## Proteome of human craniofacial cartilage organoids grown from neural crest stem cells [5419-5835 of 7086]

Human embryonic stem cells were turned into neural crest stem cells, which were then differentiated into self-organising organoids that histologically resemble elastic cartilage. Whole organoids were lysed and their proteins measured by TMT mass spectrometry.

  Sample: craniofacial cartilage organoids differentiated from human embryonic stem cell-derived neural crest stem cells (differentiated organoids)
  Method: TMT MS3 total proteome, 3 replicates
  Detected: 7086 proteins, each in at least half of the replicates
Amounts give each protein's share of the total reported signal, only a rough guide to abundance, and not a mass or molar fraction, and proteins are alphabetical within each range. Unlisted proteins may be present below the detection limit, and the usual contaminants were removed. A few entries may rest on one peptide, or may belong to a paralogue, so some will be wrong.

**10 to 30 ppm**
gene,accession,name
ABCD1,P33897,ATP-binding cassette sub-family D member 1
ABLIM3,O94929,Actin-binding LIM protein 3
ACTR5,Q9H9F9,Actin-related protein 5
ACTR6,Q9GZN1,Actin-related protein 6
ADM,P35318,Pro-adrenomedullin
AGAP1,Q9UPQ3,"Arf-GAP with GTPase, ANK repeat and PH domain-containing protein 1"
AKAP10,O43572,"A-kinase anchor protein 10, mitochondrial"
AKAP11,Q9UKA4,A-kinase anchor protein 11
ALDH1L1,O75891,Cytosolic 10-formyltetrahydrofolate dehydrogenase
ALG13,Q9NP73,UDP-N-acetylglucosamine transferase subunit ALG13
ALKBH2,Q6NS38,DNA oxidative demethylase ALKBH2
AMBRA1,Q9C0C7,Activating molecule in BECN1-regulated autophagy protein 1
AMFR,Q9UKV5,E3 ubiquitin-protein ligase AMFR
AMOTL1,Q8IY63,Angiomotin-like protein 1
ANAPC4,Q9UJX5,Anaphase-promoting complex subunit 4
ANGPTL1,O95841,Angiopoietin-related protein 1
ANKIB1,Q9P2G1,Ankyrin repeat and IBR domain-containing protein 1
AP5Z1,O43299,AP-5 complex subunit zeta-1
ARHGAP10,A1A4S6,Rho GTPase-activating protein 10
ARHGAP18,Q8N392,Rho GTPase-activating protein 18
ARHGAP29,Q52LW3,Rho GTPase-activating protein 29
ARLN,Q8WVX3,Sarcoplasmic/endoplasmic reticulum calcium ATPase regulator ARLN
ATG5,Q9H1Y0,Autophagy protein 5
ATP13A2,Q9NQ11,Polyamine-transporting ATPase 13A2
AURKB,Q96GD4,Aurora kinase B
AVEN,Q9NQS1,Cell death regulator Aven
B3GAT3,O94766,Galactosylgalactosylxylosylprotein 3-beta-glucuronosyltransferase 3
BAK1,Q16611,Bcl-2 homologous antagonist/killer
BANP,Q8N9N5,Protein BANP
BBS12,Q6ZW61,Chaperonin-containing T-complex member BBS12
BBS9,Q3SYG4,Protein PTHB1
BEND5,Q7L4P6,BEN domain-containing protein 5
BET1,O15155,BET1 homolog
BLOC1S5,Q8TDH9,Biogenesis of lysosome-related organelles complex 1 subunit 5
BMP7,P18075,Bone morphogenetic protein 7
BRI3BP,Q8WY22,BRI3-binding protein
BRWD1,Q9NSI6,Bromodomain and WD repeat-containing protein 1
BTG3,Q14201,Protein BTG3
C1D,Q13901,Nuclear nucleic acid-binding protein C1D
C1orf226,A1L170,Uncharacterized protein C1orf226
C1orf43,Q9BWL3,Protein C1orf43
C2orf69,Q8N8R5,Mitochondrial protein C2orf69
CADM3,Q8N126,Cell adhesion molecule 3
CADPS2,Q86UW7,Calcium-dependent secretion activator 2
CBFA2T2,O43439,Protein CBFA2T2
CBLN1,P23435,Cerebellin-1
CCDC125,Q86Z20,Coiled-coil domain-containing protein 125
CCDC85C,A6NKD9,Coiled-coil domain-containing protein 85C
CDC45,O75419,Cell division control protein 45 homolog
CDK10,Q15131,Cyclin-dependent kinase 10
CDK5RAP1,Q96SZ6,Mitochondrial tRNA methylthiotransferase CDK5RAP1
CDS1,Q92903,Phosphatidate cytidylyltransferase 1
CEP112,Q8N8E3,Centrosomal protein of 112 kDa
CEP55,Q53EZ4,Centrosomal protein of 55 kDa
CEP78,Q5JTW2,Centrosomal protein of 78 kDa
CES2,O00748,Cocaine esterase
CFAP58,Q5T655,Cilia- and flagella-associated protein 58
CHADL,Q6NUI6,Chondroadherin-like protein
CHMP3,Q9Y3E7,Charged multivesicular body protein 3
CHST15,Q7LFX5,Carbohydrate sulfotransferase 15
CINP,Q9BW66,Cyclin-dependent kinase 2-interacting protein
CLCN6,P51797,H(+)/Cl(-) exchange transporter 6
CLIC2,O15247,Chloride intracellular channel protein 2
CLSTN3,Q9BQT9,Calsyntenin-3
CLUAP1,Q96AJ1,Clusterin-associated protein 1
CLYBL,Q8N0X4,"Citramalyl-CoA lyase, mitochondrial"
CMTR2,Q8IYT2,Cap-specific mRNA (nucleoside-2'-O-)-methyltransferase 2
CNIH2,Q6PI25,Protein cornichon homolog 2
CNMD,O75829,Leukocyte cell-derived chemotaxin 1
CNNM2,Q9H8M5,Metal transporter CNNM2
COMMD2,Q86X83,COMM domain-containing protein 2
COMTD1,Q86VU5,Catechol O-methyltransferase domain-containing protein 1
COX14,Q96I36,Cytochrome c oxidase assembly protein COX14
COX7B,P24311,"Cytochrome c oxidase subunit 7B, mitochondrial"
CPM,P14384,Carboxypeptidase M
CRTC2,Q53ET0,CREB-regulated transcription coactivator 2
CSNK1G3,Q9Y6M4,Casein kinase I isoform gamma-3
CTU2,Q2VPK5,Cytoplasmic tRNA 2-thiolation protein 2
CXCL13,O43927,C-X-C motif chemokine 13
CYP4X1,Q8N118,Cytochrome P450 4X1
CYTH2,Q99418,Cytohesin-2
DALRD3,Q5D0E6,DALR anticodon-binding domain-containing protein 3
DCAF10,Q5QP82,DDB1- and CUL4-associated factor 10
DCAF11,Q8TEB1,DDB1- and CUL4-associated factor 11
DEFA1,P59665,Neutrophil defensin 1
DENND6A,Q8IWF6,Protein DENND6A
DEPDC1B,Q8WUY9,DEP domain-containing protein 1B
DGKB,Q9Y6T7,Diacylglycerol kinase beta
DGKE,P52429,Diacylglycerol kinase epsilon
DHRS13,Q6UX07,Dehydrogenase/reductase SDR family member 13
DIPK1B,Q5VUD6,Divergent protein kinase domain 1B
DIS3L,Q8TF46,DIS3-like exonuclease 1
DNAJC21,Q5F1R6,DnaJ homolog subfamily C member 21
DNASE1L1,P49184,Deoxyribonuclease-1-like 1
DOCK9,Q9BZ29,Dedicator of cytokinesis protein 9
DOLPP1,Q86YN1,Dolichyldiphosphatase 1
DPM3,Q9P2X0,Dolichol-phosphate mannosyltransferase subunit 3
DUSP22,Q9NRW4,Dual specificity protein phosphatase 22
EFR3A,Q14156,Protein EFR3 homolog A
EIF2AK3,Q9NZJ5,Eukaryotic translation initiation factor 2-alpha kinase 3
ELF1,P32519,ETS-related transcription factor Elf-1
ELP5,Q8TE02,Elongator complex protein 5
ELP6,Q0PNE2,Elongator complex protein 6
EPHB1,P54762,Ephrin type-B receptor 1
EPHB4,P54760,Ephrin type-B receptor 4
EPN2,O95208,Epsin-2
ERF,P50548,ETS domain-containing transcription factor ERF
ETNK1,Q9HBU6,Ethanolamine kinase 1
EYA4,O95677,Protein phosphatase EYA4
EZH1,Q92800,Histone-lysine N-methyltransferase EZH1
FAAH,O00519,Fatty-acid amide hydrolase 1
FAM185A,Q8N0U4,Protein FAM185A
FAM200C,Q8IZ13,Protein FAM200C
FAM3A,P98173,Protein FAM3A
FBLN5,Q9UBX5,Fibulin-5
FBXL8,Q96CD0,F-box/LRR-repeat protein 8
FBXO17,Q96EF6,F-box only protein 17
FBXW9,Q5XUX1,F-box/WD repeat-containing protein 9
FCHO2,Q0JRZ9,F-BAR domain only protein 2
FEZ2,Q9UHY8,Fasciculation and elongation protein zeta-2
FGD6,Q6ZV73,"FYVE, RhoGEF and PH domain-containing protein 6"
FGF1,P05230,Fibroblast growth factor 1
FGFR1OP2,Q9NVK5,FGFR1 oncogene partner 2
FHIP1B,Q8N612,FHF complex subunit HOOK-interacting protein 1B
FKBP1A,P62942,Peptidyl-prolyl cis-trans isomerase FKBP1A
FMC1,Q96HJ9,Protein FMC1 homolog
FMN2,Q9NZ56,Formin-2
FNTB,P49356,Protein farnesyltransferase subunit beta
FOXO3,O43524,Forkhead box protein O3
FRMD6,Q96NE9,FERM domain-containing protein 6
GAL3ST4,Q96RP7,Galactose-3-O-sulfotransferase 4
GAS2L3,Q86XJ1,GAS2-like protein 3
GATAD1,Q8WUU5,GATA zinc finger domain-containing protein 1
GFOD2,Q3B7J2,Glucose-fructose oxidoreductase domain-containing protein 2
GMIP,Q9P107,GEM-interacting protein
GOLPH3L,Q9H4A5,Golgi phosphoprotein 3-like
GORAB,Q5T7V8,RAB6-interacting golgin
GPAM,Q9HCL2,"Glycerol-3-phosphate acyltransferase 1, mitochondrial"
GPN1,Q9HCN4,GPN-loop GTPase 1
GPSM2,P81274,G-protein-signaling modulator 2
GREB1,Q4ZG55,Protein GREB1
GTPBP3,Q969Y2,"5-taurinomethyluridine-[tRNA] synthase subunit GTPB3, mitochondrial"
GTPBP8,Q8N3Z3,GTP-binding protein 8
HAUS4,Q9H6D7,HAUS augmin-like complex subunit 4
HELZ,P42694,Probable helicase with zinc finger domain
HPS6,Q86YV9,BLOC-2 complex member HPS6
HSPB2,Q16082,Heat shock protein beta-2
IBTK,Q9P2D0,Inhibitor of Bruton tyrosine kinase
IDNK,Q5T6J7,Probable gluconokinase
IFT22,Q9H7X7,Intraflagellar transport protein 22 homolog
IGF1R,P08069,Insulin-like growth factor 1 receptor
IL17B,Q9UHF5,Interleukin-17B
IL17RD,Q8NFM7,Interleukin-17 receptor D
ILDR2,Q71H61,Immunoglobulin-like domain-containing receptor 2
INO80,Q9ULG1,Chromatin-remodeling ATPase INO80
INTS12,Q96CB8,Integrator complex subunit 12
IRAK4,Q9NWZ3,Interleukin-1 receptor-associated kinase 4
ITFG1,Q8TB96,T-cell immunomodulatory protein
JADE3,Q92613,Protein Jade-3
KAZN,Q674X7,Kazrin
KCTD1,Q719H9,BTB/POZ domain-containing protein KCTD1
KCTD9,Q7L273,BTB/POZ domain-containing protein KCTD9
KEAP1,Q14145,Kelch-like ECH-associated protein 1
KERA,O60938,Keratocan
KLHL11,Q9NVR0,Kelch-like protein 11
KLHL13,Q9P2N7,Kelch-like protein 13
KLHL25,Q9H0H3,Kelch-like protein 25
KNL1,Q8NG31,Outer kinetochore KNL1 complex subunit KNL1
KXD1,Q9BQD3,KxDL motif-containing protein 1
L3MBTL3,Q96JM7,Lethal(3)malignant brain tumor-like protein 3
LCORL,Q8N3X6,Ligand-dependent nuclear receptor corepressor-like protein
LDLRAP1,Q5SW96,Low density lipoprotein receptor adapter protein 1
LGR4,Q9BXB1,Leucine-rich repeat-containing G-protein coupled receptor 4
LIG4,P49917,DNA ligase 4
LIMD1,Q9UGP4,LIM domain-containing protein 1
LIMK2,P53671,LIM domain kinase 2
LMTK2,Q8IWU2,Serine/threonine-protein kinase LMTK2
LOX,P28300,Protein-lysine 6-oxidase
LOXL3,P58215,Lysyl oxidase homolog 3
LPCAT4,Q643R3,Lysophospholipid acyltransferase LPCAT4
LPIN2,Q92539,Phosphatidate phosphatase LPIN2
LRATD2,Q96KN1,Protein LRATD2
LRIF1,Q5T3J3,Ligand-dependent nuclear receptor-interacting factor 1
LRIG3,Q6UXM1,Leucine-rich repeats and immunoglobulin-like domains protein 3
LRRC14,Q15048,Leucine-rich repeat-containing protein 14
MAB21L2,Q9Y586,Protein mab-21-like 2
MAF1,Q9H063,Repressor of RNA polymerase III transcription MAF1 homolog
MAOB,P27338,Amine oxidase [flavin-containing] B
MAP4K2,Q12851,Mitogen-activated protein kinase kinase kinase kinase 2
MAPK12,P53778,Mitogen-activated protein kinase 12
MARS2,Q96GW9,"Methionine--tRNA ligase, mitochondrial"
MBIP,Q9NS73,MAP3K12-binding inhibitory protein 1
MBOAT1,Q6ZNC8,Membrane-bound glycerophospholipid O-acyltransferase 1
MBTD1,Q05BQ5,MBT domain-containing protein 1
MBTPS1,Q14703,Membrane-bound transcription factor site-1 protease
MED31,Q9Y3C7,Mediator of RNA polymerase II transcription subunit 31
MED6,O75586,Mediator of RNA polymerase II transcription subunit 6
MED9,Q9NWA0,Mediator of RNA polymerase II transcription subunit 9
MERTK,Q12866,Tyrosine-protein kinase Mer
MEST,Q5EB52,Mesoderm-specific transcript homolog protein
MEX3C,Q5U5Q3,RNA-binding E3 ubiquitin-protein ligase MEX3C
MGLL,Q99685,Monoglyceride lipase
MLX,Q9UH92,Max-like protein X
MMP1,P03956,Interstitial collagenase
MMRN1,Q13201,Multimerin-1
MMTAG2,Q9BU76,Multiple myeloma tumor-associated protein 2
MOSPD1,Q9UJG1,Motile sperm domain-containing protein 1
MPND,Q8N594,MPN domain-containing protein
MRAS,O14807,Ras-related protein M-Ras
MREG,Q8N565,Melanoregulin
MRM2,Q9UI43,"rRNA methyltransferase 2, mitochondrial"
MRPS24,Q96EL2,Small ribosomal subunit protein uS3m
MSL1,Q68DK7,Male-specific lethal 1 homolog
MT-ND1,P03886,NADH-ubiquinone oxidoreductase chain 1
MTHFS,P49914,5-formyltetrahydrofolate cyclo-ligase
MTMR2,Q13614,"Phosphatidylinositol-3,5-bisphosphate 3-phosphatase MTMR2"
MTRR,Q9UBK8,Methionine synthase reductase
MTSS2,Q765P7,Protein MTSS 2
MYBL1,P10243,Myb-related protein A
MYO10,Q9HD67,Unconventional myosin-X
MYOT,Q9UBF9,Myotilin
NAB1,Q13506,NGFI-A-binding protein 1
NBEAL1,Q6ZS30,Neurobeachin-like protein 1
NCAN,O14594,Neurocan core protein
NDNF,Q8TB73,Protein NDNF
NDST1,P52848,Bifunctional heparan sulfate N-deacetylase/N-sulfotransferase 1
NDST2,P52849,Bifunctional heparan sulfate N-deacetylase/N-sulfotransferase 2
NEIL2,Q969S2,Endonuclease 8-like 2
NEK4,P51957,Serine/threonine-protein kinase Nek4
NEMP1,O14524,Nuclear envelope integral membrane protein 1
NFATC4,Q14934,"Nuclear factor of activated T-cells, cytoplasmic 4"
NFRKB,Q6P4R8,Nuclear factor related to kappa-B-binding protein
NHEJ1,Q9H9Q4,Non-homologous end-joining factor 1
NRDE2,Q9H7Z3,Nuclear exosome regulator NRDE2
NUDT8,Q8WV74,Mitochondrial coenzyme A diphosphatase NUDT8
NUFIP1,Q9UHK0,FMR1-interacting protein NUFIP1
NUMBL,Q9Y6R0,Numb-like protein
NUP42,O15504,Nucleoporin NUP42
NXT2,Q9NPJ8,NTF2-related export protein 2
OLFM1,Q99784,Noelin
OPCML,Q14982,Opioid-binding protein/cell adhesion molecule
OPLAH,O14841,5-oxoprolinase
OSBPL5,Q9H0X9,Oxysterol-binding protein-related protein 5
OXNAD1,Q96HP4,Oxidoreductase NAD-binding domain-containing protein 1
PANK2,Q9BZ23,"Pantothenate kinase 2, mitochondrial"
PCDHA4,Q9UN74,Protocadherin alpha-4
PCGF3,Q3KNV8,Polycomb group RING finger protein 3
PCSK9,Q8NBP7,Proprotein convertase subtilisin/kexin type 9
PDE1A,P54750,"Dual specificity calcium/calmodulin-dependent 3',5'-cyclic nucleotide phosphodiesterase 1A"
PDE1C,Q14123,"Dual specificity calcium/calmodulin-dependent 3',5'-cyclic nucleotide phosphodiesterase 1C"
PDE4B,Q07343,"3',5'-cyclic-AMP phosphodiesterase 4B"
PDGFD,Q9GZP0,Platelet-derived growth factor D
PET100,P0DJ07,"Protein PET100 homolog, mitochondrial"
PHC3,Q8NDX5,Polyhomeotic-like protein 3
PIGB,Q92521,"GPI alpha-1,2-mannosyltransferase 3"
PIGG,Q5H8A4,"GPI ethanolamine phosphate transferase 2, catalytic subunit"
PIGU,Q9H490,GPI-anchor transamidase component PIGU
PIK3CB,P42338,"Phosphatidylinositol 4,5-bisphosphate 3-kinase catalytic subunit beta isoform"
PITPNM2,Q9BZ72,Membrane-associated phosphatidylinositol transfer protein 2
PJA2,O43164,E3 ubiquitin-protein ligase Praja-2
PLCD3,Q8N3E9,"1-phosphatidylinositol 4,5-bisphosphate phosphodiesterase delta-3"
PLEKHA2,Q9HB19,Pleckstrin homology domain-containing family A member 2
PLXDC2,Q6UX71,Plexin domain-containing protein 2
POLG,P54098,DNA polymerase subunit gamma-1
POLR3F,Q9H1D9,DNA-directed RNA polymerase III subunit RPC6
POT1,Q9NUX5,Protection of telomeres protein 1
PPFIBP2,Q8ND30,Liprin-beta-2
PPP2CA,P67775,Serine/threonine-protein phosphatase 2A catalytic subunit alpha isoform
PRMT7,Q9NVM4,Protein arginine N-methyltransferase 7
PROSER1,Q86XN7,Proline and serine-rich protein 1
PTCD2,Q8WV60,"Pentatricopeptide repeat-containing protein 2, mitochondrial"
PTER,Q96BW5,N-acetyltaurine hydrolase
PTGS1,P23219,Prostaglandin G/H synthase 1
PUS3,Q9BZE2,tRNA pseudouridine(38/39) synthase
RAB5IF,Q9BUV8,GEL complex subunit OPTI
RABEPK,Q7Z6M1,Rab9 effector protein with kelch motifs
RABIF,P47224,Guanine nucleotide exchange factor MSS4
RALYL,Q86SE5,RNA-binding Raly-like protein
RASSF8,Q8NHQ8,Ras association domain-containing protein 8
RBFA,Q8N0V3,"Putative ribosome-binding factor A, mitochondrial"
RBM23,Q86U06,Probable RNA-binding protein 23
RBM4B,Q9BQ04,RNA-binding protein 4B
RBM7,Q9Y580,RNA-binding protein 7
RFX4,Q33E94,Transcription factor RFX4
RGMB,Q6NW40,Repulsive guidance molecule B
RGPD5,Q99666,RANBP2-like and GRIP domain-containing protein 5/6
RHBDF1,Q96CC6,Inactive rhomboid protein 1
RIPK2,O43353,Receptor-interacting serine/threonine-protein kinase 2
RIT1,Q92963,GTP-binding protein Rit1
RMDN2,Q96LZ7,Regulator of microtubule dynamics protein 2
RNF146,Q9NTX7,E3 ubiquitin-protein ligase RNF146
RNF149,Q8NC42,E3 ubiquitin-protein ligase RNF149
RNF216,Q9NWF9,E3 ubiquitin-protein ligase RNF216
RNF7,Q9UBF6,RING-box protein 2
ROBO2,Q9HCK4,Roundabout homolog 2
RPIA,P49247,Ribose-5-phosphate isomerase
RPS6KC1,Q96S38,Ribosomal protein S6 kinase delta-1
RRN3,Q9NYV6,RNA polymerase I-specific transcription initiation factor RRN3
RSPRY1,Q96DX4,RING finger and SPRY domain-containing protein 1
RTN4R,Q9BZR6,Reticulon-4 receptor
SAMD9,Q5K651,Sterile alpha motif domain-containing protein 9
SCAMP5,Q8TAC9,Secretory carrier-associated membrane protein 5
SCUBE2,Q9NQ36,"Signal peptide, CUB and EGF-like domain-containing protein 2"
SDCCAG8,Q86SQ7,Serologically defined colon cancer antigen 8
SEC22A,Q96IW7,Vesicle-trafficking protein SEC22a
SEMA3B,Q13214,Semaphorin-3B
SENP8,Q96LD8,Sentrin-specific protease 8
SEPHS2,Q99611,"Selenide, water dikinase 2"
SESN1,Q9Y6P5,Sestrin-1
SESN3,P58005,Sestrin-3
SFT2D3,Q587I9,Vesicle transport protein SFT2C
SH2B1,Q9NRF2,SH2B adapter protein 1
SH3BGRL2,Q9UJC5,SH3 domain-binding glutamic acid-rich-like protein 2
SH3D19,Q5HYK7,SH3 domain-containing protein 19
SH3RF1,Q7Z6J0,E3 ubiquitin-protein ligase SH3RF1
SHC3,Q92529,SHC-transforming protein 3
SHPRH,Q149N8,E3 ubiquitin-protein ligase SHPRH
SIGMAR1,Q99720,Sigma non-opioid intracellular receptor 1
SIK2,Q9H0K1,Serine/threonine-protein kinase SIK2
SIKE1,Q9BRV8,Suppressor of IKBKE 1
SIPA1,Q96FS4,Signal-induced proliferation-associated protein 1
SIPA1L2,Q9P2F8,Signal-induced proliferation-associated 1-like protein 2
SLC19A1,P41440,Reduced folate transporter
SLC22A23,A1A5C7,Solute carrier family 22 member 23
SLC25A29,Q8N8R3,Mitochondrial basic amino acids transporter
SLC25A44,Q96H78,Solute carrier family 25 member 44
SLC26A11,Q86WA9,Sodium-independent sulfate anion transporter
SLC35B3,Q9H1N7,Adenosine 3'-phospho 5'-phosphosulfate transporter 2
SLC36A1,Q7Z2H8,Proton-coupled amino acid transporter 1
SLC67A1,Q96BI1,Solute carrier family 67 member A1
SLC6A8,P48029,Sodium- and chloride-dependent creatine transporter 1
SMG9,Q9H0W8,Nonsense-mediated mRNA decay factor SMG9
SMPD1,P17405,Sphingomyelin phosphodiesterase
SMPD2,O60906,Sphingomyelin phosphodiesterase 2
SMYD1,Q8NB12,Histone-lysine N-methyltransferase SMYD1
SNUPN,O95149,Snurportin-1
SNX25,Q9H3E2,Sorting nexin-25
SORCS1,Q8WY21,VPS10 domain-containing receptor SorCS1
SP3,Q02447,Transcription factor Sp3
SSBP2,P81877,Single-stranded DNA-binding protein 2
SSH3,Q8TE77,Protein phosphatase Slingshot homolog 3
ST3GAL5,Q9UNP4,"Lactosylceramide alpha-2,3-sialyltransferase"
ST8SIA3,O43173,"Alpha-N-acetylneuraminate alpha-2,8-sialyltransferase ST8SIA3"
STARD3,Q14849,StAR-related lipid transfer protein 3
STARD3NL,O95772,STARD3 N-terminal-like protein
STK11IP,Q8N1F8,Serine/threonine-protein kinase 11-interacting protein
STRADA,Q7RTN6,STE20-related kinase adapter protein alpha
STX10,O60499,Syntaxin-10
STX4,Q12846,Syntaxin-4
SUPT20H,Q8NEM7,Transcription factor SPT20 homolog
SYNJ2,O15056,Synaptojanin-2
TAB1,Q15750,TGF-beta-activated kinase 1 and MAP3K7-binding protein 1
TACC1,O75410,Transforming acidic coiled-coil-containing protein 1
TADA2A,O75478,Transcriptional adapter 2-alpha
TAF4,O00268,Transcription initiation factor TFIID subunit 4
TAF5L,O75529,TAF5-like RNA polymerase II p300/CBP-associated factor-associated factor 65 kDa subunit 5L
TBC1D19,Q8N5T2,TBC1 domain family member 19
TECPR2,O15040,Tectonin beta-propeller repeat-containing protein 2
TEX2,Q8IWB9,Testis-expressed protein 2
TGFB3,P10600,Transforming growth factor beta-3 proprotein
TGFBR1,P36897,TGF-beta receptor type-1
TGIF2LX,Q8IUE1,Homeobox protein TGIF2LX
TGM2,P21980,Protein-glutamine gamma-glutamyltransferase 2
THSD7A,Q9UPZ6,Thrombospondin type-1 domain-containing protein 7A
TIMM22,Q9Y584,Mitochondrial import inner membrane translocase subunit Tim22
TMEFF2,Q9UIK5,Tomoregulin-2
TMEM143,Q96AN5,Transmembrane protein 143
TMEM186,Q96B77,Transmembrane protein 186
TNFRSF10D,Q9UBN6,Tumor necrosis factor receptor superfamily member 10D
TNNC2,P02585,"Troponin C, skeletal muscle"
TP53BP2,Q13625,Apoptosis-stimulating of p53 protein 2
TPGS2,Q68CL5,Tubulin polyglutamylase complex subunit 2
TPRG1L,Q5T0D9,Tumor protein p63-regulated gene 1-like protein
TRAF3IP1,Q8TDR0,TRAF3-interacting protein 1
TRIM27,P14373,Zinc finger protein RFP
TRIT1,Q9H3H1,tRNA dimethylallyltransferase
TRMT13,Q9NUP7,tRNA:m(4)X modification enzyme TRM13 homolog
TRUB2,O95900,"Pseudouridylate synthase TRUB2, mitochondrial"
TSEN15,Q8WW01,tRNA-splicing endonuclease subunit Sen15
TSPAN4,O14817,Tetraspanin-4
TTC9,Q92623,Tetratricopeptide repeat protein 9A
TTF1,Q15361,Transcription termination factor 1
TXNDC15,Q96J42,Thioredoxin domain-containing protein 15
UBE2G2,P60604,Ubiquitin-conjugating enzyme E2 G2
UBE2R2,Q712K3,Ubiquitin-conjugating enzyme E2 R2
UBL7,Q96S82,Ubiquitin-like protein 7
UBN2,Q6ZU65,Ubinuclein-2
UCK1,Q9HA47,Uridine-cytidine kinase 1
USP46,P62068,Ubiquitin carboxyl-terminal hydrolase 46
UVSSA,Q2YD98,UV-stimulated scaffold protein A
VPS54,Q9P1Q0,Vacuolar protein sorting-associated protein 54
WDR53,Q7Z5U6,WD repeat-containing protein 53
WDSUB1,Q8N9V3,"WD repeat, SAM and U-box domain-containing protein 1"
WNT5B,Q9H1J7,Protein Wnt-5b
WWC3,Q9ULE0,Protein WWC3
YEATS2,Q9ULM3,YEATS domain-containing protein 2
YIPF3,Q9GZM5,Protein YIPF3
YIPF6,Q96EC8,Protein YIPF6
YOD1,Q5VVQ6,Ubiquitin thioesterase OTU1
ZBED5,Q49AG3,Zinc finger BED domain-containing protein 5
ZBTB11,O95625,Zinc finger and BTB domain-containing protein 11
ZBTB16,Q05516,Zinc finger and BTB domain-containing protein 16
ZBTB33,Q86T24,Transcriptional regulator Kaiso
ZBTB40,Q9NUA8,Zinc finger and BTB domain-containing protein 40
ZCRB1,Q8TBF4,Zinc finger CCHC-type and RNA-binding motif-containing protein 1
ZDBF2,Q9HCK1,DBF4-type zinc finger-containing protein 2
ZEB2,O60315,Zinc finger E-box-binding homeobox 2
ZFHX4,Q86UP3,Zinc finger homeobox protein 4
ZFP62,Q8NB50,Zinc finger protein 62 homolog
ZFX,P17010,Zinc finger X-chromosomal protein
ZHX1,Q9UKY1,Zinc fingers and homeoboxes protein 1
ZNF185,O15231,Zinc finger protein 185
ZNF195,O14628,Zinc finger protein 195
ZNF493,Q6ZR52,Zinc finger protein 493
ZNF581,Q9P0T4,Zinc finger protein 581
ZNF627,Q7L945,Zinc finger protein 627
ZNG1C,Q5JTY5,Zinc-regulated GTPase metalloprotein activator 1C